TG 22:1_32:4

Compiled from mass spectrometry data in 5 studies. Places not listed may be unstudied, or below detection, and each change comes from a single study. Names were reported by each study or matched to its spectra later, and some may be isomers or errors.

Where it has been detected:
* blood plasma (Homo sapiens); 3 studies
* blood serum (Homo sapiens); 1 study
* white adipose tissue (Myotis lucifugus); 1 study